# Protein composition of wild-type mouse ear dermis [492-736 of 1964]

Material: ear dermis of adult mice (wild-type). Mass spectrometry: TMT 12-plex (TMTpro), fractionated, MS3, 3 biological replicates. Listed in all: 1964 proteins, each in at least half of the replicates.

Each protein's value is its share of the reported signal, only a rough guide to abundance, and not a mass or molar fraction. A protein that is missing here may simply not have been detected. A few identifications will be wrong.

| gene | protein | share (%) |
| --- | --- | --- |
| Cnp | 2',3'-cyclic-nucleotide 3'-phosphodiesterase | 0.032 |
| Rab5c/Rab5a/Rab5b | Ras-related protein Rab-5C | 0.032 |
| Sec23a | Protein transport protein Sec23A | 0.032 |
| Psmd2 | 26S proteasome non-ATPase regulatory subunit 2 | 0.032 |
| Asah1 | Acid ceramidase | 0.032 |
| Luc7l/Luc7l2 | Putative RNA-binding protein Luc7-like 1 | 0.032 |
| Glg1 | Golgi apparatus protein 1 | 0.032 |
| Nedd4 | E3 ubiquitin-protein ligase NEDD4 | 0.032 |
| Lyz2/Lyz1 | Lysozyme C-2 | 0.032 |
| Rpl24 | Large ribosomal subunit protein eL24 | 0.032 |
| Gpd1 | Glycerol-3-phosphate dehydrogenase [NAD(+)], cytoplasmic | 0.032 |
| Psmb1 | Proteasome subunit beta type-1 | 0.032 |
| C4b | Complement C4-B | 0.032 |
| Cycs | Cytochrome c, somatic | 0.032 |
| Slc25a1 | Tricarboxylate transport protein, mitochondrial | 0.032 |
| Cd163 | Scavenger receptor cysteine-rich type 1 protein M130 | 0.031 |
| Plin2 | Perilipin-2 | 0.031 |
| Copb1 | Coatomer subunit beta | 0.031 |
| Dync1li1 | Cytoplasmic dynein 1 light intermediate chain 1 | 0.031 |
| Pfkl | ATP-dependent 6-phosphofructokinase, liver type | 0.031 |
| Ssb | Lupus La protein homolog | 0.031 |
| Oxct1 | Succinyl-CoA:3-ketoacid coenzyme A transferase 1, mitochondrial | 0.031 |
| Niban2 | Protein Niban 2 | 0.031 |
| Hsd17b12 | Very-long-chain 3-oxoacyl-CoA reductase | 0.031 |
| Prdx3 | Thioredoxin-dependent peroxide reductase, mitochondrial | 0.031 |
| Col14a1 | Collagen alpha-1(XIV) chain | 0.031 |
| Alyref/Alyref2 | THO complex subunit 4 | 0.031 |
| Slc27a4 | Long-chain fatty acid transport protein 4 | 0.031 |
| Ddost | Dolichyl-diphosphooligosaccharide--protein glycosyltransferase 48 kDa subunit | 0.031 |
| Capg | Macrophage-capping protein | 0.031 |
| Phb2 | Prohibitin-2 | 0.03 |
| Rpl31 | Large ribosomal subunit protein eL31 | 0.03 |
| Hspb1 | Heat shock protein beta-1 | 0.03 |
| Rdh11 | Retinol dehydrogenase 11 | 0.03 |
| Rpl12 | Large ribosomal subunit protein uL11 | 0.03 |
| Gdi2 | Rab GDP dissociation inhibitor beta | 0.03 |
| Ndufa12 | NADH dehydrogenase [ubiquinone] 1 alpha subcomplex subunit 12 | 0.03 |
| Rps20 | Small ribosomal subunit protein uS10 | 0.03 |
| Rab2a/Rab2b | Ras-related protein Rab-2A | 0.03 |
| Hdgf | Hepatoma-derived growth factor | 0.03 |
| Hnrnpl | Heterogeneous nuclear ribonucleoprotein L | 0.03 |
| Psmc2 | 26S proteasome regulatory subunit 7 | 0.03 |
| Atp5mg | ATP synthase F(0) complex subunit g, mitochondrial | 0.029 |
| Rtn4 | Reticulon-4 | 0.029 |
| Rpl32 | Large ribosomal subunit protein eL32 | 0.029 |
| Fgb | Fibrinogen beta chain | 0.029 |
| Hmgcs1 | Hydroxymethylglutaryl-CoA synthase, cytoplasmic | 0.029 |
| Lamp2 | Lysosome-associated membrane glycoprotein 2 | 0.029 |
| Utrn | Utrophin | 0.029 |
| Gpx4 | Phospholipid hydroperoxide glutathione peroxidase GPX4 | 0.029 |
| Sec31a | Protein transport protein Sec31A | 0.029 |
| Zmpste24 | CAAX prenyl protease 1 homolog | 0.029 |
| Nsf | Vesicle-fusing ATPase | 0.029 |
| Maob | Amine oxidase [flavin-containing] B | 0.029 |
| Sdr16c6 | Short-chain dehydrogenase/reductase family 16C member 6 | 0.029 |
| Immt | MICOS complex subunit Mic60 | 0.029 |
| Sun2 | SUN domain-containing protein 2 | 0.029 |
| Psmd3 | 26S proteasome non-ATPase regulatory subunit 3 | 0.029 |
| Lamb3 | Laminin subunit beta-3 | 0.029 |
| Uqcrq | Cytochrome b-c1 complex subunit 8 | 0.029 |
| Epb41l2 | Band 4.1-like protein 2 | 0.029 |
| Arf2/Arf1/Arf3 | ADP-ribosylation factor 2 | 0.028 |
| Gns | N-acetylglucosamine-6-sulfatase | 0.028 |
| Krt27 | Keratin, type I cytoskeletal 27 | 0.028 |
| Pdia6 | Protein disulfide-isomerase A6 | 0.028 |
| Ddb1 | DNA damage-binding protein 1 | 0.028 |
| Csrp1 | Cysteine and glycine-rich protein 1 | 0.028 |
| Arf4 | ADP-ribosylation factor 4 | 0.028 |
| Gatd3 | Glutamine amidotransferase-like class 1 domain-containing protein 3, mitochondrial | 0.028 |
| Ddx39b/Ddx39a | Spliceosome RNA helicase Ddx39b | 0.028 |
| Rpl27a | Large ribosomal subunit protein uL15 | 0.028 |
| Idh3a | Isocitrate dehydrogenase [NAD] subunit alpha, mitochondrial | 0.028 |
| Sf3b1 | Splicing factor 3B subunit 1 | 0.028 |
| Speer4f1 | Spermatogenesis associated glutamate (E)-rich protein 4f | 0.028 |
| Idh3b | Isocitrate dehydrogenase | 0.028 |
| Npepps | Puromycin-sensitive aminopeptidase | 0.028 |
| Pdcd6ip | Programmed cell death 6-interacting protein | 0.028 |
| Snx2 | Sorting nexin-2 | 0.027 |
| Dsc3 | Desmocollin-3 | 0.027 |
| Gnaq/Gna11 | Guanine nucleotide-binding protein G(q) subunit alpha | 0.027 |
| Ighm | Immunoglobulin heavy constant mu | 0.027 |
| Cct2 | T-complex protein 1 subunit beta | 0.027 |
| Ndufb11 | NADH dehydrogenase [ubiquinone] 1 beta subcomplex subunit 11, mitochondrial | 0.027 |
| Mgst1 | Microsomal glutathione S-transferase 1 | 0.027 |
| Septin2 | Septin-2 | 0.027 |
| Aifm1 | Apoptosis-inducing factor 1, mitochondrial | 0.027 |
| Pof1b | Protein POF1B | 0.027 |
| Atp1a2/Atp1a3 | Sodium/potassium-transporting ATPase subunit alpha-2 | 0.026 |
| Rpl14 | Large ribosomal subunit protein eL14 | 0.026 |
| Aox4 | Aldehyde oxidase 4 | 0.026 |
| Krt75 | Keratin, type II cytoskeletal 75 | 0.026 |
| Flg2 | Filaggrin-2 | 0.026 |
| Aldh4a1 | Delta-1-pyrroline-5-carboxylate dehydrogenase, mitochondrial | 0.026 |
| Adk | Adenosine kinase | 0.026 |
| Ndufa2 | NADH dehydrogenase [ubiquinone] 1 alpha subcomplex subunit 2 | 0.026 |
| Fscn1 | Fascin | 0.026 |
| Rab6a/Rab6b | Ras-related protein Rab-6A | 0.026 |
| Psmb4 | Proteasome subunit beta type-4 | 0.026 |
| Bcap31 | B-cell receptor-associated protein 31 | 0.026 |
| Glrx | Glutaredoxin-1 | 0.026 |
| Arpc4 | Actin-related protein 2/3 complex subunit 4 | 0.026 |
| Rps21 | Small ribosomal subunit protein eS21 | 0.026 |
| Reep5 | Receptor expression-enhancing protein 5 | 0.026 |
| Pc | Pyruvate carboxylase, mitochondrial | 0.026 |
| Tecr | Very-long-chain enoyl-CoA reductase | 0.026 |
| Lap3 | Cytosol aminopeptidase | 0.026 |
| Abce1 | ATP-binding cassette sub-family E member 1 | 0.025 |
| Etf1 | Eukaryotic peptide chain release factor subunit 1 | 0.025 |
| Comp | Cartilage oligomeric matrix protein | 0.025 |
| Rpl7 | Large ribosomal subunit protein uL30 | 0.025 |
| Glod4 | Glyoxalase domain-containing protein 4 | 0.025 |
| Psmc4 | 26S proteasome regulatory subunit 6B | 0.025 |
| Parva | Alpha-parvin | 0.025 |
| Lama3 | Laminin subunit alpha-3 | 0.025 |
| Snrpb/Snrpn | Small nuclear ribonucleoprotein-associated protein B | 0.025 |
| Aars1 | Alanine--tRNA ligase, cytoplasmic | 0.025 |
| Txnrd1 | Thioredoxin reductase 1, cytoplasmic | 0.025 |
| Psmd11 | 26S proteasome non-ATPase regulatory subunit 11 | 0.025 |
| Col5a2 | Collagen alpha-2(V) chain | 0.025 |
| Eif4g1 | Eukaryotic translation initiation factor 4 gamma 1 | 0.025 |
| Copg1 | Coatomer subunit gamma-1 | 0.024 |
| Hnrnpa3 | Heterogeneous nuclear ribonucleoprotein A3 | 0.024 |
| Snrnp200 | U5 small nuclear ribonucleoprotein 200 kDa helicase | 0.024 |
| Sgpl1 | Sphingosine-1-phosphate lyase 1 | 0.024 |
| Arpc1b | Actin-related protein 2/3 complex subunit 1B | 0.024 |
| Gsr | Glutathione reductase, mitochondrial | 0.024 |
| Ech1 | Delta(3,5)-Delta(2,4)-dienoyl-CoA isomerase, mitochondrial | 0.024 |
| Pacsin2 | Protein kinase C and casein kinase substrate in neurons protein 2 | 0.024 |
| Rbbp4/Rbbp7 | Histone-binding protein RBBP4 | 0.024 |
| Rps25 | Small ribosomal subunit protein eS25 | 0.024 |
| Cct8 | T-complex protein 1 subunit theta | 0.024 |
| Cav1/Cav3 | Caveolin-1 | 0.023 |
| Akr1a1 | Aldo-keto reductase family 1 member A1 | 0.023 |
| Eif4a3 | Eukaryotic initiation factor 4A-III | 0.023 |
| Rpl18 | Large ribosomal subunit protein eL18 | 0.023 |
| Suclg1 | Succinate--CoA ligase [ADP/GDP-forming] subunit alpha, mitochondrial | 0.023 |
| Prrc1 | Protein PRRC1 | 0.023 |
| Hspe1 | 10 kDa heat shock protein, mitochondrial | 0.023 |
| Ddx1 | ATP-dependent RNA helicase DDX1 | 0.023 |
| Mylk | Myosin light chain kinase, smooth muscle | 0.023 |
| Ap2a1 | AP-2 complex subunit alpha-1 | 0.023 |
| Eftud2 | 116 kDa U5 small nuclear ribonucleoprotein component | 0.023 |
| Psma4 | Proteasome subunit alpha type-4 | 0.023 |
| Aco1 | Cytoplasmic aconitate hydratase | 0.023 |
| Tcp1 | T-complex protein 1 subunit alpha | 0.023 |
| Fus | RNA-binding protein FUS | 0.023 |
| Nop56 | Nucleolar protein 56 | 0.023 |
| D1Pas1/Ddx3x/Ddx3y | Putative ATP-dependent RNA helicase Pl10 | 0.023 |
| Rpl9 | Large ribosomal subunit protein uL6 | 0.023 |
| Rab10 | Ras-related protein Rab-10 | 0.023 |
| Cox5b | Cytochrome c oxidase subunit 5B, mitochondrial | 0.023 |
| Cisd1 | CDGSH iron-sulfur domain-containing protein 1 | 0.023 |
| G6pdx | Glucose-6-phosphate 1-dehydrogenase X | 0.023 |
| Ndufa13 | NADH dehydrogenase [ubiquinone] 1 alpha subcomplex subunit 13 | 0.023 |
| Lama4 | Laminin subunit alpha-4 | 0.023 |
| Thbs1 | Thrombospondin-1 | 0.023 |
| Hmgb2 | High mobility group protein B2 | 0.022 |
| Dhrs4 | Dehydrogenase/reductase SDR family member 4 | 0.022 |
| Gbp2 | Guanylate-binding protein 2 | 0.022 |
| Trap1 | Heat shock protein 75 kDa, mitochondrial | 0.022 |
| Uqcrb | Cytochrome b-c1 complex subunit 7 | 0.022 |
| Serpina3b | Serine protease inhibitor A3B | 0.022 |
| Me1 | NADP-dependent malic enzyme | 0.022 |
| Fgg | Fibrinogen gamma chain | 0.022 |
| Srl | Sarcalumenin | 0.022 |
| Lman2 | Vesicular integral-membrane protein VIP36 | 0.022 |
| Snx6 | Sorting nexin-6 | 0.022 |
| Cbr3 | Carbonyl reductase [NADPH] 3 | 0.022 |
| Itgb2 | Integrin beta-2 | 0.022 |
| Eif3b | Eukaryotic translation initiation factor 3 subunit B | 0.022 |
| Fkbp9 | Peptidyl-prolyl cis-trans isomerase FKBP9 | 0.022 |
| Cd47 | Leukocyte surface antigen CD47 | 0.022 |
| Crat | Carnitine O-acetyltransferase | 0.022 |
| Rpsa | Small ribosomal subunit protein uS2 | 0.022 |
| Impa1 | Inositol monophosphatase 1 | 0.022 |
| Ctsk | Cathepsin K | 0.021 |
| Septin11 | Septin-11 | 0.021 |
| Psmd1 | 26S proteasome non-ATPase regulatory subunit 1 | 0.021 |
| Ganab | Neutral alpha-glucosidase AB | 0.021 |
| Arpc5 | Actin-related protein 2/3 complex subunit 5 | 0.021 |
| Itpr3 | Inositol 1,4,5-trisphosphate-gated calcium channel ITPR3 | 0.021 |
| Pdhb | Pyruvate dehydrogenase E1 component subunit beta, mitochondrial | 0.021 |
| Sparc | SPARC | 0.021 |
| Bmper | BMP-binding endothelial regulator protein | 0.021 |
| Nras/Kras/Hras | GTPase NRas | 0.021 |
| Paics | Bifunctional phosphoribosylaminoimidazole carboxylase/phosphoribosylaminoimidazole succinocarboxamide synthetase | 0.021 |
| Ppp3ca | Protein phosphatase 3 catalytic subunit alpha | 0.021 |
| Erlin2 | Erlin-2 | 0.021 |
| Lnpep | Leucyl-cystinyl aminopeptidase | 0.02 |
| Susd2 | Sushi domain-containing protein 2 | 0.02 |
| Nup93 | Nuclear pore complex protein Nup93 | 0.02 |
| Acat3 | Acetyl-Coenzyme A acetyltransferase 3 | 0.02 |
| Pgm5 | Phosphoglucomutase-like protein 5 | 0.02 |
| Mlec | Malectin | 0.02 |
| Hrnr | Hornerin | 0.02 |
| Manf | Mesencephalic astrocyte-derived neurotrophic factor | 0.02 |
| Hm13 | Signal peptide peptidase | 0.02 |
| Mtarc2 | Mitochondrial amidoxime reducing component 2 | 0.02 |
| Tmem109 | Voltage-gated monoatomic cation channel TMEM109 | 0.02 |
| Mgll | Monoglyceride lipase | 0.02 |
| Actn1 | Alpha-actinin-1 | 0.02 |
| Pafah1b1 | Platelet-activating factor acetylhydrolase IB subunit beta | 0.02 |
| Nsdhl | Sterol-4-alpha-carboxylate 3-dehydrogenase, decarboxylating | 0.02 |
| Krt16 | Keratin, type I cytoskeletal 16 | 0.02 |
| Itga1 | Integrin alpha-1 | 0.02 |
| Pdhx | Pyruvate dehydrogenase protein X component, mitochondrial | 0.02 |
| Phb1 | Prohibitin 1 | 0.02 |
| Steap3 | Metalloreductase STEAP3 | 0.02 |
| Gnb1 | Guanine nucleotide-binding protein G(I)/G(S)/G(T) subunit beta-1 | 0.02 |
| Gda | Guanine deaminase | 0.019 |
| Aldh9a1 | 4-trimethylaminobutyraldehyde dehydrogenase | 0.019 |
| Psmb8 | Proteasome subunit beta type-8 | 0.019 |
| Capn1 | Calpain-1 catalytic subunit | 0.019 |
| Cd109 | CD109 antigen | 0.019 |
| Gna13 | Guanine nucleotide-binding protein subunit alpha-13 | 0.019 |
| Hspa4 | Heat shock 70 kDa protein 4 | 0.019 |
| Ptbp1 | Polypyrimidine tract-binding protein 1 | 0.019 |
| Ap3b1 | AP-3 complex subunit beta-1 | 0.019 |
| Calu | Calumenin | 0.019 |
| Prph | Peripherin | 0.019 |
| Acot1/Acot2/Acot5/… | Acyl-coenzyme A thioesterase 1 | 0.019 |
| Itgam | Integrin alpha-M | 0.019 |
| Uba2 | SUMO-activating enzyme subunit 2 | 0.019 |
| Capns1/Capns2 | Calpain small subunit 1 | 0.019 |
| Ogdh | 2-oxoglutarate dehydrogenase complex component E1 | 0.019 |
| Gm2a | Ganglioside GM2 activator | 0.019 |
| Adipoq | Adiponectin | 0.019 |
| Plgrkt | Plasminogen receptor (KT) | 0.019 |
| M6pr | Cation-dependent mannose-6-phosphate receptor | 0.019 |
| Nampt | Nicotinamide phosphoribosyltransferase | 0.019 |
| Eif3a | Eukaryotic translation initiation factor 3 subunit A | 0.019 |
| Cdsn | Corneodesmosin | 0.019 |
| Dars1 | Aspartate--tRNA ligase, cytoplasmic | 0.019 |
| Igkc | Immunoglobulin kappa constant | 0.018 |
| Por | NADPH--cytochrome P450 reductase | 0.018 |
| Fcgbp | Mucin-2 | 0.018 |
| Ppp1cb | Serine/threonine-protein phosphatase PP1-beta catalytic subunit | 0.018 |
| Cd9 | CD9 antigen | 0.018 |
| Cbr1 | Carbonyl reductase [NADPH] 1 | 0.018 |
| Rpl11 | Large ribosomal subunit protein uL5 | 0.018 |
| P03987 | Ig gamma-3 chain C region | 0.018 |
| Bzw1 | eIF5-mimic protein 2 | 0.018 |
| Rad23b | UV excision repair protein RAD23 homolog B | 0.018 |
| Cyp4b1 | Cytochrome P450 4B1 | 0.018 |
| Nqo1 | NAD(P)H dehydrogenase [quinone] 1 | 0.018 |